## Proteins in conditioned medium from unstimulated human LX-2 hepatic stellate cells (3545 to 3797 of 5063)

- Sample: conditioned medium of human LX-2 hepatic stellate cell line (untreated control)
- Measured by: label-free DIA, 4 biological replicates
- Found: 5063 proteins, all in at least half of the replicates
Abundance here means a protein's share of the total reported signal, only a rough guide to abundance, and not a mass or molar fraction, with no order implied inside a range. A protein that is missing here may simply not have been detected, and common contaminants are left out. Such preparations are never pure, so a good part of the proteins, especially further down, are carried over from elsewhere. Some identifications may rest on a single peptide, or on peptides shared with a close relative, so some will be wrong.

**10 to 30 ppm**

| gene name | protein id | protein name |
| --- | --- | --- |
| ABCA1 | O95477 | Phospholipid-transporting ATPase ABCA1 |
| ACAD9 | Q9H845 | Complex I assembly factor ACAD9, mitochondrial |
| ACTG2 | P63267 | Actin, gamma-enteric smooth muscle |
| AFAP1 | Q8N556 | Actin filament-associated protein 1 |
| AFF4 | Q9UHB7 | AF4/FMR2 family member 4 |
| ALDH1B1 | P30837 | Aldehyde dehydrogenase X, mitochondrial |
| AMZ2 | Q86W34 | Archaemetzincin-2 |
| ANAPC5 | Q9UJX4 | Anaphase-promoting complex subunit 5 |
| ANKRD17 | O75179 | Ankyrin repeat domain-containing protein 17 |
| ANKS1A | Q92625 | Ankyrin repeat and SAM domain-containing protein 1A |
| ANO6 | Q4KMQ2 | Anoctamin-6 |
| ANTXR2 | P58335 | Anthrax toxin receptor 2 |
| ANXA3 | P12429 | Annexin A3 |
| AOC3 | Q16853 | Amine oxidase [copper-containing] 3 |
| AP3M2 | P53677 | AP-3 complex subunit mu-2 |
| APOL1 | O14791 | Apolipoprotein L1 |
| ARFGAP3 | Q9NP61 | ADP-ribosylation factor GTPase-activating protein 3 |
| ARL2BP | Q9Y2Y0 | ADP-ribosylation factor-like protein 2-binding protein |
| ARL8B | Q9NVJ2 | ADP-ribosylation factor-like protein 8B |
| ARMC1 | Q9NVT9 | Armadillo repeat-containing protein 1 |
| ASF1B | Q9NVP2 | Histone chaperone ASF1B |
| ATF7IP | Q6VMQ6 | Activating transcription factor 7-interacting protein 1 |
| ATL2 | Q8NHH9 | Atlastin-2 |
| B3GAT3 | O94766 | Galactosylgalactosylxylosylprotein 3-beta-glucuronosyltransferase 3 |
| B3GLCT | Q6Y288 | Beta-1,3-glucosyltransferase |
| B4GALT5 | O43286 | Beta-1,4-galactosyltransferase 5 |
| BAG4 | O95429 | BAG family molecular chaperone regulator 4 |
| BCKDK | O14874 | Branched-chain alpha-ketoacid dehydrogenase kinase |
| BECN1 | Q14457 | Beclin-1 |
| BIRC6 | Q9NR09 | Dual E2 ubiquitin-conjugating enzyme/E3 ubiquitin-protein ligase BIRC6 |
| BOP1 | Q14137 | Ribosome biogenesis protein BOP1 |
| BTN2A1 | Q7KYR7 | Butyrophilin subfamily 2 member A1 |
| BUD23 | O43709 | 18S rRNA (guanine-N(7))-methyltransferase |
| C11orf98 | E9PRG8 | Uncharacterized protein C11orf98 |
| C2CD5 | Q86YS7 | C2 domain-containing protein 5 |
| C2orf69 | Q8N8R5 | Mitochondrial protein C2orf69 |
| C8orf82 | Q6P1X6 | UPF0598 protein C8orf82 |
| CA11 | O75493 | Carbonic anhydrase-related protein 11 |
| CAMK1 | Q14012 | Calcium/calmodulin-dependent protein kinase type 1 |
| CARMIL1 | Q5VZK9 | F-actin-uncapping protein LRRC16A |
| CARS2 | Q9HA77 | Probable cysteine--tRNA ligase, mitochondrial |
| CCNH | P51946 | Cyclin-H |
| CD55 | P08174 | Complement decay-accelerating factor |
| CHP1 | Q99653 | Calcineurin B homologous protein 1 |
| CLPB | Q9H078 | Mitochondrial disaggregase |
| COG6 | Q9Y2V7 | Conserved oligomeric Golgi complex subunit 6 |
| COL11A1 | P12107 | Collagen alpha-1(XI) chain |
| CPN1 | P15169 | Carboxypeptidase N catalytic chain |
| CPXM1 | Q96SM3 | Probable carboxypeptidase X1 |
| CRLF3 | Q8IUI8 | Cytokine receptor-like factor 3 |
| CRNKL1 | Q9BZJ0 | Crooked neck-like protein 1 |
| CSNK1G1 | Q9HCP0 | Casein kinase I isoform gamma-1 |
| DDB2 | Q92466 | DNA damage-binding protein 2 |
| DDX50 | Q9BQ39 | ATP-dependent RNA helicase DDX50 |
| DHRS11 | Q6UWP2 | Dehydrogenase/reductase SDR family member 11 |
| DHX57 | Q6P158 | Putative ATP-dependent RNA helicase DHX57 |
| DHX8 | Q14562 | ATP-dependent RNA helicase DHX8 |
| DYNLT3 | P51808 | Dynein light chain Tctex-type 3 |
| EHD3 | Q9NZN3 | EH domain-containing protein 3 |
| EIPR1 | Q53HC9 | EARP and GARP complex-interacting protein 1 |
| EVL | Q9UI08 | Ena/VASP-like protein |
| EXOC1 | Q9NV70 | Exocyst complex component 1 |
| FAS | P25445 | Tumor necrosis factor receptor superfamily member 6 |
| FDX1 | P10109 | Adrenodoxin, mitochondrial |
| FECH | P22830 | Ferrochelatase, mitochondrial |
| FOXRED2 | Q8IWF2 | FAD-dependent oxidoreductase domain-containing protein 2 |
| FTH1 | P02794 | Ferritin heavy chain |
| FTSJ3 | Q8IY81 | pre-rRNA 2'-O-ribose RNA methyltransferase FTSJ3 |
| FXR1 | P51114 | RNA-binding protein FXR1 |
| GATAD2A | Q86YP4 | Transcriptional repressor p66-alpha |
| GBF1 | Q92538 | Golgi-specific brefeldin A-resistance guanine nucleotide exchange factor 1 |
| GLT8D1 | Q68CQ7 | Glycosyltransferase 8 domain-containing protein 1 |
| GMPR | P36959 | GMP reductase 1 |
| GNAI1 | P63096 | Guanine nucleotide-binding protein G(i) subunit alpha-1 |
| GNB1L | Q9BYB4 | Guanine nucleotide-binding protein subunit beta-like protein 1 |
| GNG5 | P63218 | Guanine nucleotide-binding protein G(I)/G(S)/G(O) subunit gamma-5 |
| GPD1L | Q8N335 | Glycerol-3-phosphate dehydrogenase 1-like protein |
| GPX4 | P36969 | Phospholipid hydroperoxide glutathione peroxidase GPX4 |
| GTPBP4 | Q9BZE4 | GTP-binding protein 4 |
| H2BC20P/H2BC19P | Q6DN03 | Putative histone H2B type 2-C |
| HBS1L | Q9Y450 | HBS1-like protein |
| HECTD1 | Q9ULT8 | E3 ubiquitin-protein ligase HECTD1 |
| IDUA | P35475 | Alpha-L-iduronidase |
| IGFALS | P35858 | Insulin-like growth factor-binding protein complex acid labile subunit |
| IKBKB | O14920 | Inhibitor of nuclear factor kappa-B kinase subunit beta |
| IL6 | P05231 | Interleukin-6 |
| IMMT | Q16891 | MICOS complex subunit MIC60 |
| INF2 | Q27J81 | Inverted formin-2 |
| INTS14 | Q96SY0 | Integrator complex subunit 14 |
| IRF2BPL | Q9H1B7 | Probable E3 ubiquitin-protein ligase IRF2BPL |
| ISOC2 | Q96AB3 | Isochorismatase domain-containing protein 2 |
| KCTD5 | Q9NXV2 | BTB/POZ domain-containing protein KCTD5 |
| KIF15 | Q9NS87 | Kinesin-like protein KIF15 |
| LAMA2 | P24043 | Laminin subunit alpha-2 |
| LARS2 | Q15031 | Leucine--tRNA ligase, mitochondrial |
| LIMD1 | Q9UGP4 | LIM domain-containing protein 1 |
| LRP2BP | Q9P2M1 | LRP2-binding protein |
| MAN1A2 | O60476 | Mannosyl-oligosaccharide 1,2-alpha-mannosidase IB |
| MAP2K2 | P36507 | Dual specificity mitogen-activated protein kinase kinase 2 |
| MAPK8 | P45983 | Mitogen-activated protein kinase 8 |
| MAPKAPK3 | Q16644 | MAP kinase-activated protein kinase 3 |
| MB21D2 | Q8IYB1 | Nucleotidyltransferase MB21D2 |
| MBD2 | Q9UBB5 | Methyl-CpG-binding domain protein 2 |
| MGMT | P16455 | Methylated-DNA--protein-cysteine methyltransferase |
| MIF4GD | A9UHW6 | MIF4G domain-containing protein |
| MIPEP | Q99797 | Mitochondrial intermediate peptidase |
| MMAB | Q96EY8 | Corrinoid adenosyltransferase MMAB |
| MME | P08473 | Neprilysin |
| MNAT1 | P51948 | CDK-activating kinase assembly factor MAT1 |
| MOB3A | Q96BX8 | MOB kinase activator 3A |
| MPDZ | O75970 | Multiple PDZ domain protein |
| MPHOSPH8 | Q99549 | M-phase phosphoprotein 8 |
| MRPL49 | Q13405 | Large ribosomal subunit protein mL49 |
| MSTN | O14793 | Growth/differentiation factor 8 |
| MTA1 | Q13330 | Metastasis-associated protein MTA1 |
| MTA3 | Q9BTC8 | Metastasis-associated protein MTA3 |
| MTNAP1 | Q9BSJ5 | Mitochondrial nucleoid-associated protein 1 |
| MTOR | P42345 | Serine/threonine-protein kinase mTOR |
| MTRR | Q9UBK8 | Methionine synthase reductase |
| MYO9B | Q13459 | Unconventional myosin-IXb |
| NAF1 | Q96HR8 | H/ACA ribonucleoprotein complex non-core subunit NAF1 |
| NARS | K7ENF0 | Isoform of O43776, Asparagine--tRNA ligase, cytoplasmic |
| NAXD | Q8IW45 | ATP-dependent (S)-NAD(P)H-hydrate dehydratase |
| NBN | O60934 | Nibrin |
| NCKIPSD | Q9NZQ3 | NCK-interacting protein with SH3 domain |
| NCOR2 | Q9Y618 | Nuclear receptor corepressor 2 |
| NDUFA8 | P51970 | NADH dehydrogenase [ubiquinone] 1 alpha subcomplex subunit 8 |
| NEGR1 | Q7Z3B1 | Neuronal growth regulator 1 |
| NF1 | P21359 | Neurofibromin |
| NFKBIE | O00221 | NF-kappa-B inhibitor epsilon |
| NHEJ1 | Q9H9Q4 | Non-homologous end-joining factor 1 |
| NOC2L | Q9Y3T9 | Nucleolar complex protein 2 homolog |
| NOL3 | O60936 | Nucleolar protein 3 |
| NRF1 | Q16656 | Nuclear respiratory factor 1 |
| NSRP1 | Q9H0G5 | Nuclear speckle splicing regulatory protein 1 |
| NUDT1 | P36639 | Oxidized purine nucleoside triphosphate hydrolase |
| NUDT2 | P50583 | Bis(5'-nucleosyl)-tetraphosphatase [asymmetrical] |
| NUFIP2 | Q7Z417 | FMR1-interacting protein NUFIP2 |
| NUP133 | Q8WUM0 | Nuclear pore complex protein Nup133 |
| NUP98 | P52948 | Nuclear pore complex protein Nup98-Nup96 |
| NXF1 | Q9UBU9 | Nuclear RNA export factor 1 |
| OGN | P20774 | Mimecan |
| OSCAR | Q8IYS5 | Osteoclast-associated immunoglobulin-like receptor |
| OTUD6B | Q8N6M0 | Deubiquitinase OTUD6B |
| OTUD7B | Q6GQQ9 | OTU domain-containing protein 7B |
| PARVB | Q9HBI1 | Beta-parvin |
| PCDHGA11 | Q9Y5H2 | Protocadherin gamma-A11 |
| PDGFD | Q9GZP0 | Platelet-derived growth factor D |
| PEAK1 | Q9H792 | Inactive tyrosine-protein kinase PEAK1 |
| PELO | Q9BRX2 | Protein pelota homolog |
| PHACTR4 | Q8IZ21 | Phosphatase and actin regulator 4 |
| PHB2 | Q99623 | Prohibitin-2 |
| PIP5K1C | O60331 | Phosphatidylinositol 4-phosphate 5-kinase type-1 gamma |
| PLCD1 | P51178 | 1-phosphatidylinositol 4,5-bisphosphate phosphodiesterase delta-1 |
| PLCH1 | Q4KWH8 | 1-phosphatidylinositol 4,5-bisphosphate phosphodiesterase eta-1 |
| PLEKHO2 | Q8TD55 | Pleckstrin homology domain-containing family O member 2 |
| PLXNA1 | Q9UIW2 | Plexin-A1 |
| POGLUT1 | Q8NBL1 | Protein O-glucosyltransferase 1 |
| POLR1D | P0DPB6 | DNA-directed RNA polymerases I and III subunit RPAC2 |
| POLR2J/POLR2J2/POLR2J3 | P52435 | DNA-directed RNA polymerase II subunit RPB11-a |
| POMP | Q9Y244 | Proteasome maturation protein |
| PPP1R11 | O60927 | E3 ubiquitin-protein ligase PPP1R11 |
| PPP3CB | P16298 | Serine/threonine-protein phosphatase 2B catalytic subunit beta isoform |
| PRKACG | P22612 | cAMP-dependent protein kinase catalytic subunit gamma |
| PRKCH/PRKCE | P24723 | Protein kinase C eta type |
| PRPF38A | Q8NAV1 | Pre-mRNA-splicing factor 38A |
| PSME3IP1 | Q9GZU8 | PSME3-interacting protein |
| PTBP3 | O95758 | Polypyrimidine tract-binding protein 3 |
| PTPN12 | Q05209 | Tyrosine-protein phosphatase non-receptor type 12 |
| PUM3 | Q15397 | Pumilio homolog 3 |
| PUS1 | Q9Y606 | Pseudouridylate synthase 1 homolog |
| RAB12 | Q6IQ22 | Ras-related protein Rab-12 |
| RABGGTA | Q92696 | Geranylgeranyl transferase type-2 subunit alpha |
| RAPH1 | Q70E73 | Ras-associated and pleckstrin homology domains-containing protein 1 |
| RBBP6 | Q7Z6E9 | E3 ubiquitin-protein ligase RBBP6 |
| RBM27 | Q9P2N5 | RNA-binding protein 27 |
| RCCD1 | A6NED2 | RCC1 domain-containing protein 1 |
| RERE | Q9P2R6 | Arginine-glutamic acid dipeptide repeats protein |
| RFC3 | P40938 | Replication factor C subunit 3 |
| RHOB | P62745 | Rho-related GTP-binding protein RhoB |
| RNF40 | O75150 | E3 ubiquitin-protein ligase BRE1B |
| RPP14 | O95059 | Ribonuclease P protein subunit p14 |
| RRM2B | Q7LG56 | Ribonucleoside-diphosphate reductase subunit M2 B |
| SBNO1 | A3KN83 | Protein strawberry notch homolog 1 |
| SCAF11 | Q99590 | Protein SCAF11 |
| SCAF4 | O95104 | SR-related and CTD-associated factor 4 |
| SDF2L1 | Q9HCN8 | Stromal cell-derived factor 2-like protein 1 |
| SEMA4C | Q9C0C4 | Semaphorin-4C |
| SEPTIN5 | Q99719 | Septin-5 |
| SIAE | Q9HAT2 | Sialate O-acetylesterase |
| SKIC3 | Q6PGP7 | Superkiller complex protein 3 |
| SLC16A1 | P53985 | Monocarboxylate transporter 1 |
| SLC22A4 | Q9H015 | Solute carrier family 22 member 4 |
| SLC39A6 | Q13433 | Zinc transporter ZIP6 |
| SLC43A3 | Q8NBI5 | Equilibrative nucleobase transporter 1 |
| SLFN11 | Q7Z7L1 | Schlafen family member 11 |
| SMG6 | Q86US8 | Telomerase-binding protein EST1A |
| SMG8 | Q8ND04 | Nonsense-mediated mRNA decay factor SMG8 |
| SNAP29 | O95721 | Synaptosomal-associated protein 29 |
| SPATS2 | Q86XZ4 | Spermatogenesis-associated serine-rich protein 2 |
| SPINDOC | Q9BUA3 | Spindlin interactor and repressor of chromatin-binding protein |
| SPRYD4 | Q8WW59 | SPRY domain-containing protein 4 |
| SPRYD7 | Q5W111 | SPRY domain-containing protein 7 |
| SSU72 | Q9NP77 | RNA polymerase II subunit A C-terminal domain phosphatase SSU72 |
| ST3GAL2 | Q16842 | CMP-N-acetylneuraminate-beta-galactosamide-alpha-2,3-sialyltransferase 2 |
| STEEP1 | Q9H5V9 | STING ER exit protein |
| STRIP1 | Q5VSL9 | Striatin-interacting protein 1 |
| SUZ12 | Q15022 | Polycomb protein SUZ12 |
| TACO1 | Q9BSH4 | Translational activator of cytochrome c oxidase 1 |
| TBC1D10B | Q4KMP7 | TBC1 domain family member 10B |
| TBC1D24 | Q9ULP9 | TBC1 domain family member 24 |
| TBL3 | Q12788 | Transducin beta-like protein 3 |
| TES | Q9UGI8 | Testin |
| TFB1M | Q8WVM0 | Dimethyladenosine transferase 1, mitochondrial |
| TG | P01266 | Thyroglobulin |
| TGFA | P01135 | Protransforming growth factor alpha |
| THSD4 | Q6ZMP0 | Thrombospondin type-1 domain-containing protein 4 |
| TIMM44 | O43615 | Mitochondrial import inner membrane translocase subunit TIM44 |
| TM9SF4 | Q92544 | Transmembrane 9 superfamily member 4 |
| TMED10 | P49755 | Transmembrane emp24 domain-containing protein 10 |
| TMED8 | Q6PL24 | Protein TMED8 |
| TMOD2 | Q9NZR1 | Tropomodulin-2 |
| TMX1 | Q9H3N1 | Thioredoxin-related transmembrane protein 1 |
| TOE1 | Q96GM8 | Target of EGR1 protein 1 |
| TOP3B | O95985 | DNA topoisomerase 3-beta-1 |
| TOR1A | O14656 | Torsin-1A |
| TOR3A | Q9H497 | Torsin-3A |
| TP53RK | Q96S44 | EKC/KEOPS complex subunit TP53RK |
| TSPAN14 | Q8NG11 | Tetraspanin-14 |
| TSSC4 | Q9Y5U2 | U5 small nuclear ribonucleoprotein TSSC4 |
| TUBGCP3 | Q96CW5 | Gamma-tubulin complex component 3 |
| TUSC2 | O75896 | Tumor suppressor candidate 2 |
| TXNIP | Q9H3M7 | Thioredoxin-interacting protein |
| UBAP1 | Q9NZ09 | Ubiquitin-associated protein 1 |
| UBE3A | Q05086 | Ubiquitin-protein ligase E3A |
| UBE3C | Q15386 | Ubiquitin-protein ligase E3C |
| UBE4B | O95155 | Ubiquitin conjugation factor E4 B |
| UBR1 | Q8IWV7 | E3 ubiquitin-protein ligase UBR1 |
| UCK2 | Q9BZX2 | Uridine-cytidine kinase 2 |
| UQCC2 | Q9BRT2 | Ubiquinol-cytochrome c reductase complex assembly factor 2 |
| UQCRC1 | P31930 | Cytochrome b-c1 complex subunit 1, mitochondrial |
| USP4 | Q13107 | Ubiquitin carboxyl-terminal hydrolase 4 |
| UTP18 | Q9Y5J1 | U3 small nucleolar RNA-associated protein 18 homolog |
| VAC14 | Q08AM6 | Protein VAC14 homolog |
| VKORC1 | Q9BQB6 | Vitamin K epoxide reductase complex subunit 1 |
| VRK1 | Q99986 | Serine/threonine-protein kinase VRK1 |
| WBP4 | O75554 | WW domain-binding protein 4 |
| WDR74 | Q6RFH5 | WD repeat-containing protein 74 |
| ZBTB8OS | Q8IWT0 | Protein archease |
| ZFAND6 | Q6FIF0 | AN1-type zinc finger protein 6 |
| ZNF326 | Q5BKZ1 | DBIRD complex subunit ZNF326 |
| ZNF609 | O15014 | Zinc finger protein 609 |

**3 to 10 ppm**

| gene | accession | protein name |
| --- | --- | --- |
| PLA2G12A | Q9BZM1 | Group XIIA secretory phospholipase A2 |